Mus musculus Preb – Guanine nucleotide-exchange factor SEC12 (entries 1 to 170 of 341)

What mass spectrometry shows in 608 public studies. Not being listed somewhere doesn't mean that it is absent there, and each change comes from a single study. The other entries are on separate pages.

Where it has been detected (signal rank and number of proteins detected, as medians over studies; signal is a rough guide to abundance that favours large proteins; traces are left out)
* blood myeloid cells  #42 of 6000 (1 study)
* pancreatic islets  #360 of 5700 (6 studies, 290 to 860)
* pancreas  #400 of 4800 (4 studies, 370 to 450)
* lacrimal gland  #310 of 1500 (1 study)
* intestinal epithelial cells  #700 of 7300 (1 study)
* late 2-cell embryo  #590 of 5200 (2 studies, 480 to 710)
* splenic red pulp macrophages  #690 of 6400 (1 study)
* Paneth cells (Mus musculus with Salmonella enterica)  #600 of 4600 (1 study)
* late 1-cell embryo  #660 of 5200 (2 studies, 540 to 770)
* mini-oocytes  #710 of 6000 (1 study)
* colon epithelium (Mus musculus with Citrobacter rodentium)  #730 of 6300 (1 study)
* forebrain excitatory neurons  #640 of 4700 (1 study)
* Paneth cells  #650 of 4600 (1 study)
* gonadal white adipocytes  #890 of 7600 (1 study)
* MII oocytes  #740 of 5200 (3 studies, 610 to 1200)
* sublingual gland  #660 of 3900 (1 study)
* hepatoma cells  #990 of 8600 (1 study)
* liver-recruited macrophages  #750 of 4600 (1 study)
* cancer-associated fibroblasts  #840 of 5500 (1 study)
* MIN6 cells  #850 of 5600 (2 studies, 630 to 1100)
* intestinal crypt (Paneth cell-enriched)  #380 of 1000 (1 study)
* submandibular gland  #810 of 3900 (1 study)
* dorsal root ganglion  #1200 of 7900 (3 studies, 690 to 1200)
* inhibitory forebrain neurons  #830 of 3800 (1 study)
* adipose tissue  #1100 of 6500 (1 study)
* small intestine epithelium  #890 of 4200 (2 studies, 520 to 1300)
* intestinal crypts  #860 of 3800 (2 studies, 410 to 1300)
* spinal cord macrophages  #1300 of 8400 (1 study)
* stomach  #1300 of 7700 (3 studies, 920 to 1900)
* 4-cell embryo  #890 of 3600 (2 studies, 560 to 1200)
* hepatocytes  #940 of 3900 (5 studies, 630 to 2600)
* hippocampal neurons  #1300 of 7300 (2 studies, 1200 to 1400)
* MEF cells  #1100 of 5100 (1 study)
* kidney glomerulus  #1500 of 8800 (1 study)
* macrophages  #1200 of 5500 (2 studies)
* small intestine  #1300 of 6000 (2 studies, 1000 to 1600)
* peritoneal macrophages  #1400 of 6800 (1 study)
* pluripotent stem cells  #1500 of 7000 (1 study)
* gastrocnemius muscle  #1000 of 3400 (5 studies, 960 to 1500)
* proximal colon  #1400 of 5900 (1 study)
* oocytes  #1100 of 3600 (5 studies, 610 to 1900)
* J774A.1 cells  #1400 of 5900 (1 study)
* cardiomyocytes  #1400 of 5800 (2 studies, 1300 to 1400)
* primary myoblasts  #1300 of 5000 (2 studies)
* IMG microglial cells  #1600 of 7700 (2 studies, 1400 to 1900)
* cerebral microvessels  #880 of 2300 (1 study)
* quadriceps muscle  #1000 of 3100 (3 studies, 820 to 1500)
* primary hepatocytes  #1300 of 4900 (2 studies, 890 to 1700)
* liver  #1300 of 4800 (85 studies, middle half 1100 to 1600)
* MutuDC cells  #1500 of 6400 (1 study)
* left atrium  #1400 of 5300 (2 studies, 910 to 1800)
* intestinal villus  #600 of 1000 (1 study)
* colon epithelial cells  #1300 of 4700 (5 studies, 840 to 2600)
* large intestine  #1600 of 7300 (1 study)
* thymus  #1700 of 7800 (3 studies, 1700 to 2300)
* cecal submucosal edema  #870 of 2100 (1 study)
* KP-1 cells  #1200 of 3600 (1 study)
* spleen  #1600 of 6300 (12 studies, middle half 1200 to 2000)
* Hoxb8-derived macrophages  #1400 of 5100 (2 studies, 1300 to 1500)
* right atrium  #1500 of 5500 (2 studies, 940 to 2000)
* intestinal smooth muscle  #620 of 960 (1 study)
* primary neurons  #1900 of 9200 (1 study)
* full-grown oocytes  #1100 of 3200 (2 studies, 790 to 1500)
* muscle stem cells  #1600 of 5900 (2 studies, 1300 to 1800)
* ileum  #1300 of 3800 (2 studies, 1000 to 1500)
* glomeruli  #2000 of 9700 (1 study)
* astrocytes  #1700 of 6800 (2 studies, 1600 to 1800)
* podocytes  #1500 of 5500 (2 studies, 1300 to 1700)
* Th2 cells  #1800 of 7200 (2 studies, 1200 to 2300)
* pancreatic cancer cells  #1800 of 7100 (1 study)
* BV-2 cells  #1600 of 6200 (3 studies, 1600 to 2500)
* RAW264.7 cells  #1500 of 5300 (3 studies, 1400 to 2600)
* skeletal muscle fibers  #860 of 1700 (2 studies, 820 to 890)
* bone marrow  #1700 of 6200 (3 studies, 1400 to 2700)
* distal colon  #1700 of 6000 (1 study)
* bone marrow neutrophils  #1400 of 4000 (3 studies, 670 to 2300)
* BMA3.1A7 cells  #1600 of 5500 (1 study)
* neural retina  #1700 of 6200 (2 studies, 1600 to 1800)
* liver sinusoidal endothelial cells  #1700 of 6500 (1 study)
* cultured microglia  #1800 of 7000 (1 study)
* embryonic cerebral cortex  #1700 of 6200 (2 studies, 1500 to 1900)
* spinal cord stem cell cultures  #1500 of 4900 (1 study)
* kidney tubules  #1700 of 6100 (2 studies, 1400 to 2100)
* LLC cells  #1600 of 5500 (1 study)
* pancreatic epithelial cells  #1600 of 5400 (1 study)
* prostate  #1200 of 3100 (2 studies, 1000 to 1500)
* sperm  #1400 of 4200 (3 studies, 870 to 1900)
* Y1 cells  #1300 of 3400 (1 study)
* marginal zone B cells  #1600 of 4900 (1 study)
* splenic marginal zone B cells  #1600 of 4900 (1 study)
* MH22a cells  #1800 of 6300 (1 study)
* cerebellum  #1800 of 6300 (6 studies, 1200 to 4000)
* gastric epithelial cells  #1500 of 4400 (1 study)
* round spermatids  #1800 of 6100 (2 studies, 1700 to 1800)
* microglia  #1700 of 6000 (9 studies, middle half 1600 to 2200)
* leukemia stem cells  #1800 of 6100 (2 studies, 1700 to 1800)
* brown adipose tissue  #1500 of 4700 (8 studies, middle half 1400 to 2100)
* intestinal organoids  #1500 of 4600 (3 studies, 1100 to 1800)
* fibroblasts  #1800 of 6400 (2 studies, 1600 to 2100)
* subcutaneous white adipose tissue  #1800 of 6100 (3 studies, 1300 to 1900)
* gonadal adipose tissue  #1800 of 6400 (1 study)
* bEnd.3 cells  #1700 of 5300 (2 studies, 1500 to 1900)
* Th17 cells  #1600 of 4600 (2 studies, 1300 to 1800)
* nucleus pulposus  #1500 of 4300 (1 study)
* intestine  #2000 of 7600 (3 studies, 2000 to 3100)
* embryo head  #2000 of 7400 (1 study)
* epididymal white adipose tissue  #1700 of 5500 (4 studies, 1500 to 3200)
* lineage-negative bone marrow cells  #1500 of 4000 (1 study)
* embryo  #1700 of 5400 (2 studies, 630 to 2800)
* forebrain  #2000 of 7600 (1 study)
* mesangial cells  #1400 of 3500 (1 study)
* Neuro-2a cells  #2000 of 6900 (3 studies, 1200 to 2000)
* GT1-7 cells  #1400 of 3700 (1 study)
* liver endothelial cells  #1500 of 4100 (1 study)
* 2-cell embryo  #1100 of 2200 (1 study)
* preosteoclasts  #1800 of 5600 (1 study)
* subcutaneous adipose tissue  #1900 of 6200 (2 studies, 1600 to 2200)
* ML-1 cells  #2000 of 7000 (1 study)
* visceral adipose tissue  #1900 of 6300 (2 studies, 1600 to 2100)
* jejunum  #1800 of 5400 (3 studies, 1000 to 2600)
* lung neutrophils  #1500 of 4000 (2 studies, 1300 to 1700)
* lung adenocarcinoma cells  #1800 of 5500 (1 study)
* kidney  #1700 of 5200 (23 studies, middle half 1400 to 1900)
* skeletal muscle  #1500 of 3700 (10 studies, middle half 1300 to 2000)
* tendon  #1200 of 2300 (1 study)
* AML cells  #1800 of 5600 (1 study)
* lung fibroblasts  #2100 of 7100 (1 study)
* C2C12 myotubes  #1500 of 3700 (4 studies, 330 to 1700)
* spleen B cells  #1900 of 5900 (2 studies)
* 1-cell embryo  #1200 of 2500 (1 study)
* EpH4 cells  #1100 of 1800 (1 study)
* natural killer cells  #1700 of 4600 (2 studies)
* cortical neurons  #1900 of 5800 (6 studies, 1500 to 2600)
* ovary  #2100 of 6900 (2 studies, 2000 to 2200)
* brain endothelial cells  #1800 of 4900 (4 studies, 1400 to 2000)
* C2C12 cells  #2200 of 7200 (1 study)
* small cell lung cancer cells  #1900 of 5700 (1 study)
* hypothalamus  #2000 of 6300 (5 studies, 1600 to 2100)
* blood basophils  #1600 of 3700 (1 study)
* mixed forebrain culture  #1500 of 3300 (1 study)
* thoracic aorta  #2300 of 7900 (1 study)
* lymph node fibroblastic reticular cells  #1400 of 2800 (1 study)
* cardiac outflow tract  #2100 of 6200 (1 study)
* corpus callosum  #1900 of 5100 (2 studies, 1600 to 2100)
* bone marrow-derived macrophages  #2000 of 6100 (9 studies, middle half 1800 to 2100)
* soleus muscle  #1800 of 4900 (4 studies, 1400 to 2100)
* B cells  #2000 of 6000 (3 studies, 1900 to 3100)
* tibialis anterior muscle  #1300 of 2500 (2 studies)
* bone marrow-derived dendritic cells (Mus musculus with Murine coronavirus)  #1300 of 2600 (1 study)
* hematopoietic progenitor cells  #2100 of 6600 (1 study)
* neural stem cells  #2100 of 6500 (2 studies, 2000 to 2200)
* colon  #1700 of 3900 (9 studies, middle half 1500 to 2000)
* cytotoxic T cells  #2200 of 6600 (5 studies, 1900 to 2900)
* aortic root  #1300 of 2400 (1 study)
* diaphragm  #2100 of 6100 (1 study)
* tenocytes  #2100 of 6200 (1 study)
* bone marrow-derived dendritic cells  #1400 of 2900 (2 studies, 1300 to 1500)
* B16 cells  #2000 of 5600 (1 study)
* mIMCD-3 cells  #1900 of 5100 (2 studies, 1800 to 2000)
* activated B cells  #2400 of 7800 (2 studies, 2100 to 2700)
* KPK cells  #1600 of 3700 (1 study)
* glomerular endothelial cells  #1700 of 4000 (1 study)
* blastocyst  #1800 of 4400 (3 studies, 870 to 2900)
* γδT17 cells  #2100 of 6100 (1 study)
* embryonic fibroblasts  #2200 of 6400 (19 studies, middle half 1700 to 2500)
* lung  #2200 of 6300 (15 studies, middle half 1900 to 2500)
* alveolar macrophages  #1800 of 4000 (1 study)
* RIL-175 cells  #1200 of 1900 (1 study)
* CD8+ T cells  #2300 of 6600 (13 studies, middle half 1900 to 2400)
* thalamus  #2600 of 8800 (1 study)